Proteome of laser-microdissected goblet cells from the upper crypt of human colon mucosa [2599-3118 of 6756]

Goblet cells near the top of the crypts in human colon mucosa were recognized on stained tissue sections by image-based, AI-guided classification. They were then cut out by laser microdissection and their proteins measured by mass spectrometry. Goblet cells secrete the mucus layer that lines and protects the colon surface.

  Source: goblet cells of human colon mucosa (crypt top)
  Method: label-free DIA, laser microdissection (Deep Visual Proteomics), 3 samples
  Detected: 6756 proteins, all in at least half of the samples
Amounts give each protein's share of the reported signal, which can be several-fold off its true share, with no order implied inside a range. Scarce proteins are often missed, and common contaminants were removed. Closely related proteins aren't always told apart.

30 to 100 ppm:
gene	name
AARS2	Alanine--tRNA ligase, mitochondrial
ABAT	4-aminobutyrate aminotransferase, mitochondrial
ABCC6	ATP-binding cassette sub-family C member 6
ABCF2	ATP-binding cassette sub-family F member 2
ABCF3	ATP-binding cassette sub-family F member 3
ABHD16A	Phosphatidylserine lipase ABHD16A
ABRAXAS2	BRISC complex subunit Abraxas 2
ACACA	Acetyl-CoA carboxylase 1
ACBD5	Acyl-CoA-binding domain-containing protein 5
ACP2	Lysosomal acid phosphatase
ACSL1	Long-chain-fatty-acid--CoA ligase 1
ADGRE5	Adhesion G protein-coupled receptor E5
ADH6	Alcohol dehydrogenase 6
ADH7	All-trans-retinol dehydrogenase [NAD(+)] ADH7
ADPRS	ADP-ribosylhydrolase ARH3
ADSL	Adenylosuccinate lyase
AFG1L	AFG1-like ATPase
AFG2A	ATPase family gene 2 protein homolog A
AGFG1	Arf-GAP domain and FG repeat-containing protein 1
AGPAT2	1-acyl-sn-glycerol-3-phosphate acyltransferase beta
AHNAK2	Protein AHNAK2
AIFM2	Ferroptosis suppressor protein 1
AKAP17A	A-kinase anchor protein 17A
ALAD	Delta-aminolevulinic acid dehydratase
ALDH1A2	Retinal dehydrogenase 2
ALDH1L2	Mitochondrial 10-formyltetrahydrofolate dehydrogenase
ALG2	Alpha-1,3/1,6-mannosyltransferase ALG2
AMFR	E3 ubiquitin-protein ligase AMFR
ANKFY1	Rabankyrin-5
ANKHD1	Ankyrin repeat and KH domain-containing protein 1
AP1M1	AP-1 complex subunit mu-1
APOA2	Apolipoprotein A-II
APOA4	Apolipoprotein A-IV
APOB	Apolipoprotein B-100
APOH	Beta-2-glycoprotein 1
ARFGAP3	ADP-ribosylation factor GTPase-activating protein 3
ARFGEF2	Brefeldin A-inhibited guanine nucleotide-exchange protein 2
ARHGAP27	Rho GTPase-activating protein 27
ARHGAP29	Rho GTPase-activating protein 29
ARHGEF5	Rho guanine nucleotide exchange factor 5
ARMC1	Armadillo repeat-containing protein 1
ARMC10	Armadillo repeat-containing protein 10
ARSA	Arylsulfatase A
ASF1A	Histone chaperone ASF1A
ASNS	Asparagine synthetase [glutamine-hydrolyzing]
ASPSCR1	Tether containing UBX domain for GLUT4
ATAD1	Outer mitochondrial transmembrane helix translocase
ATG3	Ubiquitin-like-conjugating enzyme ATG3
ATG4B	Cysteine protease ATG4B
ATL2	Atlastin-2
ATP13A1	Endoplasmic reticulum transmembrane helix translocase
ATP5MJ	ATP synthase F(0) complex subunit j, mitochondrial
ATP6AP2	Renin receptor
ATP6V1C1	V-type proton ATPase subunit C 1
B3GNT3	N-acetyllactosaminide beta-1,3-N-acetylglucosaminyltransferase 3
B4GALT3	Beta-1,4-galactosyltransferase 3
BAG3	BAG family molecular chaperone regulator 3
BAIAP2L2	BAR/IMD domain-containing adapter protein 2-like 2
BCL10	B-cell lymphoma/leukemia 10
BCS1L	Mitochondrial chaperone BCS1
BLOC1S2	Biogenesis of lysosome-related organelles complex 1 subunit 2
BLOC1S3	Biogenesis of lysosome-related organelles complex 1 subunit 3
BPHL	Serine hydrolase BPHL
BSPRY	B box and SPRY domain-containing protein
C11orf68	UPF0696 protein C11orf68
C2orf72	Uncharacterized protein C2orf72
C8orf82	UPF0598 protein C8orf82
CAMK1D	Calcium/calmodulin-dependent protein kinase type 1D
CAMK2G	Calcium/calmodulin-dependent protein kinase type II subunit gamma
CAMSAP3	Calmodulin-regulated spectrin-associated protein 3
CAVIN3	Caveolae-associated protein 3
CCDC7	Coiled-coil domain-containing protein 7
CCDC9	Coiled-coil domain-containing protein 9
CD46	Membrane cofactor protein
CDCP1	CUB domain-containing protein 1
CDIPT	CDP-diacylglycerol--inositol 3-phosphatidyltransferase
CDK9	Cyclin-dependent kinase 9
CDKN2AIP	CDKN2A-interacting protein
CELF1	CUGBP Elav-like family member 1
CENPE	Centromere-associated protein E
CES3	Carboxylesterase 3
CHCHD6	MICOS complex subunit MIC25
CHD4	Chromodomain-helicase-DNA-binding protein 4
CHMP5	Charged multivesicular body protein 5
CIAO1	Probable cytosolic iron-sulfur protein assembly protein CIAO1
CLASP2	CLIP-associating protein 2
CLCN2	Chloride channel protein 2
CLIC4	Chloride intracellular channel protein 4
CLPX	ATP-dependent clpX-like chaperone, mitochondrial
CLTCL1	Clathrin heavy chain 2
CLU	Clusterin
CNOT3	CCR4-NOT transcription complex subunit 3
CNOT6L	CCR4-NOT transcription complex subunit 6-like
COBLL1	Cordon-bleu protein-like 1
COL17A1	Collagen alpha-1(XVII) chain
COL18A1	Collagen alpha-1(XVIII) chain
COL9A1	Collagen alpha-1(IX) chain
COMMD3	COMM domain-containing protein 3
COMMD9	COMM domain-containing protein 9
COPS5	COP9 signalosome complex subunit 5
COQ7	NADPH-dependent 3-demethoxyubiquinone 3-hydroxylase, mitochondrial
CPA3	Mast cell carboxypeptidase A
CPOX	Oxygen-dependent coproporphyrinogen-III oxidase, mitochondrial
CRACR2A	EF-hand calcium-binding domain-containing protein 4B
CSNK1D	Casein kinase I isoform delta
CTNNA2	Catenin alpha-2
CTTNBP2NL	CTTNBP2 N-terminal-like protein
CUL3	Cullin-3
CUL4B	Cullin-4B
CYTH1	Cytohesin-1
CZIB	CXXC motif containing zinc binding protein
DAB2IP	Disabled homolog 2-interacting protein
DAG1	Dystroglycan 1
DAP	Death-associated protein 1
DAPK3	Death-associated protein kinase 3
DCAKD	Dephospho-CoA kinase domain-containing protein
DCPS	m7GpppX diphosphatase
DCTD	Deoxycytidylate deaminase
DDX23	Probable ATP-dependent RNA helicase DDX23
DHX36	ATP-dependent DNA/RNA helicase DHX36
DIP2B	Disco-interacting protein 2 homolog B
DLG3	Disks large homolog 3
DNAH9	Dynein axonemal heavy chain 9
DNAJA1	DnaJ homolog subfamily A member 1
DNAJA3	DnaJ homolog subfamily A member 3, mitochondrial
DNAJC10	DnaJ homolog subfamily C member 10
DNAJC9	DnaJ homolog subfamily C member 9
DOCK5	Dedicator of cytokinesis protein 5
DOCK9	Dedicator of cytokinesis protein 9
DPP4	Dipeptidyl peptidase 4
DPP7	Dipeptidyl peptidase 2
DPYS	Dihydropyrimidinase
DR1	Protein Dr1
DRG1	Developmentally-regulated GTP-binding protein 1
DUT	Deoxyuridine 5'-triphosphate nucleotidohydrolase, mitochondrial
EEFSEC	Selenocysteine-specific elongation factor
EFCC1	EF-hand and coiled-coil domain-containing protein 1
EFEMP1	EGF-containing fibulin-like extracellular matrix protein 1
EFL1	Elongation factor-like GTPase 1
EFTUD2	116 kDa U5 small nuclear ribonucleoprotein component
EGFR	Epidermal growth factor receptor
EHD2	EH domain-containing protein 2
EIF2AK2	Interferon-induced, double-stranded RNA-activated protein kinase
EIF2B2	Translation initiation factor eIF2B subunit beta
EIF3M	Eukaryotic translation initiation factor 3 subunit M
EIF4EBP1	Eukaryotic translation initiation factor 4E-binding protein 1
ELAC2	Zinc phosphodiesterase ELAC protein 2
ELMOD2	ELMO domain-containing protein 2
ELOC	Elongin-C
EMC2	ER membrane protein complex subunit 2
ENO2	Gamma-enolase
ENOSF1	Mitochondrial enolase superfamily member 1
EPB41	Protein 4.1
EPN1	Epsin-1
ERBIN	Erbin
ERGIC2	Endoplasmic reticulum-Golgi intermediate compartment protein 2
ERN2	Serine/threonine-protein kinase/endoribonuclease IRE2
EXOC1	Exocyst complex component 1
EXOC3	Exocyst complex component 3
EXOC5	Exocyst complex component 5
F9	Coagulation factor IX
FAAH	Fatty-acid amide hydrolase 1
FAF1	FAS-associated factor 1
FAH	Fumarylacetoacetase
FAHD2A	Oxaloacetate tautomerase FAHD2A, mitochondrial
FAM83B	Protein FAM83B
FAM98C	Protein FAM98C
FDFT1	Squalene synthase
FEN1	Flap endonuclease 1
FGD6	FYVE, RhoGEF and PH domain-containing protein 6
FHL1	Four and a half LIM domains protein 1
FKBP15	FK506-binding protein 15
FKBP5	Peptidyl-prolyl cis-trans isomerase FKBP5
FKBP8	Peptidyl-prolyl cis-trans isomerase FKBP8
FKBP9	Peptidyl-prolyl cis-trans isomerase FKBP9
FLAD1	FAD synthase
FMR1	Fragile X messenger ribonucleoprotein 1
FNBP1L	Formin-binding protein 1-like
FUCA2	Plasma alpha-L-fucosidase
GAN	Gigaxonin
GAR1	H/ACA ribonucleoprotein complex subunit 1
GBA1	Lysosomal acid glucosylceramidase
GBE1	1,4-alpha-glucan-branching enzyme
GBF1	Golgi-specific brefeldin A-resistance guanine nucleotide exchange factor 1
GBP1	Guanylate-binding protein 1
GCLC	Glutamate--cysteine ligase catalytic subunit
GEMIN5	Gem-associated protein 5
GIGYF2	GRB10-interacting GYF protein 2
GM2A	Ganglioside GM2 activator
GNPDA1	Glucosamine-6-phosphate deaminase 1
GOLGA1	Golgin subfamily A member 1
GOLGA5	Golgin subfamily A member 5
GPAA1	GPI-anchor transamidase component GPAA1
GPLD1	Phosphatidylinositol-glycan-specific phospholipase D
GPNMB	Transmembrane glycoprotein NMB
GPR162	Probable G-protein coupled receptor 162
GPR39	G-protein coupled receptor 39
GPX4	Phospholipid hydroperoxide glutathione peroxidase GPX4
GSDMA	Gasdermin-A
GTPBP1	GTP-binding protein 1
GUCA2A	Guanylin
H6PD	GDH/6PGL endoplasmic bifunctional protein
HAL	Histidine ammonia-lyase
HARS2	Histidine--tRNA ligase, mitochondrial
HCFC1	Host cell factor 1
HDAC6	Protein deacetylase HDAC6
HEATR5A	HEAT repeat-containing protein 5A
HGD	Homogentisate 1,2-dioxygenase
HID1	Protein HID1
HLA-DRA	HLA class II histocompatibility antigen, DR alpha chain
HMGB2	High mobility group protein B2
HS1BP3	HCLS1-binding protein 3
HSBP1	Heat shock factor-binding protein 1
HSPA14	Heat shock 70 kDa protein 14
HTT	Huntingtin
HYPK	Huntingtin-interacting protein K
IGHG4	Immunoglobulin heavy constant gamma 4
IGHV5-51	Immunoglobulin heavy variable 5-51
IGLV1-47	Immunoglobulin lambda variable 1-47
IHH	Indian hedgehog protein
IPO11	Importin-11
IRF3	Interferon regulatory factor 3
IRGQ	Immunity-related GTPase family Q protein
ISCA2	Iron-sulfur cluster assembly 2 homolog, mitochondrial
ISCU	Iron-sulfur cluster assembly enzyme ISCU
ITGA1	Integrin alpha-1
ITGA7	Integrin alpha-7
ITGAV	Integrin alpha-V
KALRN	Kalirin
KEAP1	Kelch-like ECH-associated protein 1
KIF1C	Kinesin-like protein KIF1C
KYAT3	Kynurenine--oxoglutarate transaminase 3
L2HGDH	L-2-hydroxyglutarate dehydrogenase, mitochondrial
LAMA5	Laminin subunit alpha-5
LAMTOR5	Ragulator complex protein LAMTOR5
LGALS2	Galectin-2
LIMD1	LIM domain-containing protein 1
LIMK2	LIM domain kinase 2
LPCAT3	Lysophospholipid acyltransferase 5
LRATD2	Protein LRATD2
LRIF1	Ligand-dependent nuclear receptor-interacting factor 1
LRPAP1	Alpha-2-macroglobulin receptor-associated protein
LSM14A	Protein LSM14 homolog A
LSM7	U6 snRNA-associated Sm-like protein LSm7
LTF	Lactotransferrin
LUC7L3	Luc7-like protein 3
MACF1	Microtubule-actin cross-linking factor 1, isoforms 1/2/3/4/5
MACROH2A2	Core histone macro-H2A.2
MAD2L1	Mitotic spindle assembly checkpoint protein MAD2A
MAN2A2	Alpha-mannosidase 2x
MAPK14	Mitogen-activated protein kinase 14
MARVELD2	MARVEL domain-containing protein 2
MATN2	Matrilin-2
MCM4	DNA replication licensing factor MCM4
ME1	NADP-dependent malic enzyme
METAP2	Methionine aminopeptidase 2
MGLL	Monoglyceride lipase
MICAL1	[F-actin]-monooxygenase MICAL1
MICAL3	[F-actin]-monooxygenase MICAL3
MICU1	Calcium uptake protein 1, mitochondrial
MIPEP	Mitochondrial intermediate peptidase
MIX23	Protein MIX23
MMP19	Matrix metalloproteinase-19
MOB4	MOB-like protein phocein
MON2	Protein MON2 homolog
MPC2	Mitochondrial pyruvate carrier 2
MPZL1	Myelin protein zero-like protein 1
MRPL2	Large ribosomal subunit protein uL2m
MRPL21	Large ribosomal subunit protein bL21m
MRPL34	Large ribosomal subunit protein bL34m
MRPL53	Large ribosomal subunit protein mL53
MRPS11	Small ribosomal subunit protein uS11m
MRPS12	Small ribosomal subunit protein uS12m
MRPS33	Small ribosomal subunit protein mS33
MRPS35	Small ribosomal subunit protein mS35
MRPS9	Small ribosomal subunit protein uS9m
MSI2	RNA-binding protein Musashi homolog 2
MSRB2	Methionine-R-sulfoxide reductase B2, mitochondrial
MTIF2	Translation initiation factor IF-2, mitochondrial
MTREX	Exosome RNA helicase MTR4
MTX1	Metaxin-1
MTX2	Metaxin-2
MYG1	MYG1 exonuclease
MYH10	Myosin-10
MYL1	Myosin light chain 1/3, skeletal muscle isoform
MYLK	Myosin light chain kinase, smooth muscle
NAA50	N-alpha-acetyltransferase 50
NAAA	N-acylethanolamine-hydrolyzing acid amidase
NAE1	NEDD8-activating enzyme E1 regulatory subunit
NARS2	Asparaginyl-tRNA synthetase
NCBP2	Nuclear cap-binding protein subunit 2
NCK2	Cytoplasmic protein NCK2
NCOR2	Nuclear receptor corepressor 2
NDUFAF4	NADH dehydrogenase [ubiquinone] 1 alpha subcomplex assembly factor 4
NECTIN3	Nectin-3
NEK7	Serine/threonine-protein kinase Nek7
NELFE	Negative elongation factor E
NEMF	Ribosome quality control complex subunit NEMF
NEU2	Sialidase-2
NF2	Merlin
NFIC	Nuclear factor 1 C-type
NOLC1	Nucleolar and coiled-body phosphoprotein 1
NRAS	GTPase NRas
NT5DC1	5'-nucleotidase domain-containing protein 1
NUP107	Nuclear pore complex protein Nup107
NUP160	Nuclear pore complex protein Nup160
NUP214	Nuclear pore complex protein Nup214
NUP50	Nuclear pore complex protein Nup50
NUP98	Nuclear pore complex protein Nup98-Nup96
NXPE1	NXPE family member 1
OCLN	Occludin
OCRL	Inositol polyphosphate 5-phosphatase OCRL
OGA	Protein O-GlcNAcase
OPLAH	5-oxoprolinase
OPTN	Optineurin
OS9	Protein OS-9
OTOP2	Proton channel OTOP2
OTULINL	Inactive ubiquitin thioesterase OTULINL
PABPC4	Polyadenylate-binding protein 4
PAFAH2	Platelet-activating factor acetylhydrolase 2, cytoplasmic
PAPSS1	Bifunctional 3'-phosphoadenosine 5'-phosphosulfate synthase 1
PBXIP1	Pre-B-cell leukemia transcription factor-interacting protein 1
PC	Pyruvate carboxylase, mitochondrial
PCNP	PEST proteolytic signal-containing nuclear protein
PCTP	Phosphatidylcholine transfer protein
PCYT2	Ethanolamine-phosphate cytidylyltransferase
PDCL3	Phosducin-like protein 3
PDE3A	cGMP-inhibited 3',5'-cyclic phosphodiesterase 3A
PDF	Peptide deformylase, mitochondrial
PDK2	[Pyruvate dehydrogenase (acetyl-transferring)] kinase isozyme 2, mitochondrial
PDZD11	PDZ domain-containing protein 11
PGP	Glycerol-3-phosphate phosphatase
PHF5A	PHD finger-like domain-containing protein 5A
PHYH	Phytanoyl-CoA dioxygenase, peroxisomal
PI4KA	Phosphatidylinositol 4-kinase alpha
PIGK	GPI-anchor transamidase
PIK3C2A	Phosphatidylinositol 4-phosphate 3-kinase C2 domain-containing subunit alpha
PITPNA	Phosphatidylinositol transfer protein alpha isoform
PLBD1	Phospholipase B-like 1
PLD1	Phospholipase D1
PLEKHA5	Pleckstrin homology domain-containing family A member 5
PNPO	Pyridoxine-5'-phosphate oxidase
POLR1C	DNA-directed RNA polymerases I and III subunit RPAC1
POLR1D	DNA-directed RNA polymerases I and III subunit RPAC2
POLR2B	DNA-directed RNA polymerase II subunit RPB2
POLR2C	DNA-directed RNA polymerase II subunit RPB3
POLR2D	DNA-directed RNA polymerase II subunit RPB4
PPAT	Amidophosphoribosyltransferase
PPFIA1	Liprin-alpha-1
PPIE	Peptidyl-prolyl cis-trans isomerase E
PPIP5K2	Inositol hexakisphosphate and diphosphoinositol-pentakisphosphate kinase 2
PPP1R10	Serine/threonine-protein phosphatase 1 regulatory subunit 10
PPP1R14B	Protein phosphatase 1 regulatory subunit 14B
PPP6C	Serine/threonine-protein phosphatase 6 catalytic subunit
PPP6R3	Serine/threonine-protein phosphatase 6 regulatory subunit 3
PROCR	Endothelial protein C receptor
PROX1	Prospero homeobox protein 1
PRP4K	Serine/threonine-protein kinase PRP4 homolog
PRRC2C	Protein PRRC2C
PRSS8	Prostasin
PRTFDC1	Phosphoribosyltransferase domain-containing protein 1
PRXL2B	Prostamide/prostaglandin F synthase
PSIP1	PC4 and SFRS1-interacting protein
PSMG1	Proteasome assembly chaperone 1
PTPA	Serine/threonine-protein phosphatase 2A activator
PTPRH	Receptor-type tyrosine-protein phosphatase H
PUM1	Pumilio homolog 1
PURA	Transcriptional activator protein Pur-alpha
PUS1	Pseudouridylate synthase 1 homolog
PXN	Paxillin
RAB11FIP1	Rab11 family-interacting protein 1
RABAC1	Prenylated Rab acceptor protein 1
RABGGTB	Geranylgeranyl transferase type-2 subunit beta
RAD50	DNA repair protein RAD50
RAD54L2	Helicase ARIP4
RAE1	mRNA export factor RAE1
RALGAPA2	Ral GTPase-activating protein subunit alpha-2
RALYL	RNA-binding Raly-like protein
RANBP2	E3 SUMO-protein ligase RanBP2
RANBP3	Ran-binding protein 3
RAVER1	Ribonucleoprotein PTB-binding 1
RBBP4	Histone-binding protein RBBP4
RBM12B	RNA-binding protein 12B
RBM28	RNA-binding protein 28
RBM4B	RNA-binding protein 4B
RCN2	Reticulocalbin-2
RDH11	Retinol dehydrogenase 11
RECQL	ATP-dependent DNA helicase Q1
REG4	Regenerating islet-derived protein 4
REP15	Rab15 effector protein
REV3L	DNA polymerase zeta catalytic subunit
REXO2	Oligoribonuclease, mitochondrial
RHEB	GTP-binding protein Rheb
RNASE2	Non-secretory ribonuclease
RNF185	E3 ubiquitin-protein ligase RNF185
RNF214	RING finger protein 214
RNF40	E3 ubiquitin-protein ligase BRE1B
ROCK1	Rho-associated protein kinase 1
RPA1	Replication protein A 70 kDa DNA-binding subunit
RPS27	Small ribosomal subunit protein eS27
RRM2B	Ribonucleoside-diphosphate reductase subunit M2 B
RRS1	Ribosome biogenesis regulatory protein homolog
RTCA	RNA 3'-terminal phosphate cyclase
RTN4IP1	NAD(P)H oxidoreductase RTN4IP1, mitochondrial
S100A2	Protein S100-A2
SAE1	SUMO-activating enzyme subunit 1
SAFB	Scaffold attachment factor B1
SAP18	Histone deacetylase complex subunit SAP18
SARG	Specifically androgen-regulated gene protein
SART1	U4/U6.U5 tri-snRNP-associated protein 1
SCAMP1	Secretory carrier-associated membrane protein 1
SCAMP2	Secretory carrier-associated membrane protein 2
SCAMP3	Secretory carrier-associated membrane protein 3
SCLY	Selenocysteine lyase
SCYL1	N-terminal kinase-like protein
SCYL2	SCY1-like protein 2
SDCBP2	Syntenin-2
SDR9C7	Short-chain dehydrogenase/reductase family 9C member 7
SEC24B	Protein transport protein Sec24B
SELENOF	Selenoprotein F
SEMA4B	Semaphorin-4B
SEPHS1	Selenide, water dikinase 1
SERPINB5	Serpin B5
SF3A3	Splicing factor 3A subunit 3
SFT2D3	Vesicle transport protein SFT2C
SFXN2	Sideroflexin-2
SH2D4A	SH2 domain-containing protein 4A
SH3BP4	SH3 domain-binding protein 4
SHC1	SHC-transforming protein 1
SKIC3	Superkiller complex protein 3
SLC25A22	Mitochondrial glutamate carrier 1
SLC2A1	Solute carrier family 2, facilitated glucose transporter member 1
SLC30A7	Zinc transporter 7
SLC44A4	Choline transporter-like protein 4
SLC9A1	Sodium/hydrogen exchanger 1
SMAP2	Stromal membrane-associated protein 2
SMARCC2	SWI/SNF complex subunit SMARCC2
SMPD1	Sphingomyelin phosphodiesterase
SNRNP40	U5 small nuclear ribonucleoprotein 40 kDa protein
SNX15	Sorting nexin-15
SNX17	Sorting nexin-17
SOWAHC	Ankyrin repeat domain-containing protein SOWAHC
SPEN	Msx2-interacting protein
SPTLC2	Serine palmitoyltransferase 2
SQSTM1	Sequestosome-1
SRCIN1	SRC kinase signaling inhibitor 1
SRP54	Signal recognition particle subunit SRP54
SRP72	Signal recognition particle subunit SRP72
SRRM1	Serine/arginine repetitive matrix protein 1
ST3GAL4	CMP-N-acetylneuraminate-beta-galactosamide-alpha-2,3-sialyltransferase 4
STAM2	Signal transducing adapter molecule 2
STAT6	Signal transducer and activator of transcription 6
STAU1	Double-stranded RNA-binding protein Staufen homolog 1
STOM	Stomatin
STXBP5	Syntaxin-binding protein 5
SUOX	Sulfite oxidase, mitochondrial
SUPT4H1	Transcription elongation factor SPT4
SUPV3L1	ATP-dependent RNA helicase SUPV3L1, mitochondrial
SURF1	Surfeit locus protein 1
TACC1	Transforming acidic coiled-coil-containing protein 1
TANK	TRAF family member-associated NF-kappa-B activator
TAOK3	Serine/threonine-protein kinase TAO3
TBC1D22A	TBC1 domain family member 22A
TBC1D23	TBC1 domain family member 23
TCEA1	Transcription elongation factor A protein 1
TERF2IP	Telomeric repeat-binding factor 2-interacting protein 1
TGM2	Protein-glutamine gamma-glutamyltransferase 2
TIMM21	Mitochondrial import inner membrane translocase subunit Tim21
TMCC1	Transmembrane and coiled-coil domains protein 1
TMED1	Transmembrane emp24 domain-containing protein 1
TMEM167A	Protein kish-A
TMEM214	Transmembrane protein 214
TMX2	Thioredoxin-related transmembrane protein 2
TMX3	Protein disulfide-isomerase TMX3
TP53BP1	TP53-binding protein 1
TRAPPC8	Trafficking protein particle complex subunit 8
TRIM21	E3 ubiquitin-protein ligase TRIM21
TRIP11	Thyroid receptor-interacting protein 11
TRMT112	Multifunctional methyltransferase subunit TRM112-like protein
TSC22D4	TSC22 domain family protein 4
TTC19	Tetratricopeptide repeat protein 19, mitochondrial
TTR	Transthyretin
TUBGCP2	Gamma-tubulin complex component 2
TUBGCP6	Gamma-tubulin complex component 6
UACA	Uveal autoantigen with coiled-coil domains and ankyrin repeats
UBA2	SUMO-activating enzyme subunit 2
UBA7	Ubiquitin-like modifier-activating enzyme 7
UBE4A	Ubiquitin conjugation factor E4 A
UBL4A	Ubiquitin-like protein 4A
UBTF	Nucleolar transcription factor 1
UBXN4	UBX domain-containing protein 4
UGT8	2-hydroxyacylsphingosine 1-beta-galactosyltransferase
URB1	Nucleolar pre-ribosomal-associated protein 1
USE1	Vesicle transport protein USE1
USP15	Ubiquitin carboxyl-terminal hydrolase 15
USP24	Ubiquitin carboxyl-terminal hydrolase 24
USP39	Ubiquitin carboxyl-terminal hydrolase 39
USP8	Ubiquitin carboxyl-terminal hydrolase 8
VAMP5	Vesicle-associated membrane protein 5
VBP1	Prefoldin subunit 3
VIP	VIP peptides
VPS13A	Intermembrane lipid transfer protein VPS13A
VPS16	Vacuolar protein sorting-associated protein 16 homolog
VPS18	Vacuolar protein sorting-associated protein 18 homolog
VPS26B	Vacuolar protein sorting-associated protein 26B
VPS26C	Vacuolar protein sorting-associated protein 26C
VPS33A	Vacuolar protein sorting-associated protein 33A
VPS35L	VPS35 endosomal protein-sorting factor-like
VPS52	Vacuolar protein sorting-associated protein 52 homolog
VPS53	Vacuolar protein sorting-associated protein 53 homolog
WBP11	WW domain-binding protein 11
WDR13	WD repeat-containing protein 13
WDR81	WD repeat-containing protein 81
WNK2	Serine/threonine-protein kinase WNK2
XPO4	Exportin-4
YTHDF3	YTH domain-containing family protein 3
ZFYVE19	Abscission/NoCut checkpoint regulator
ZNF185	Zinc finger protein 185
ZNF207	BUB3-interacting and GLEBS motif-containing protein ZNF207
ZW10	Centromere/kinetochore protein zw10 homolog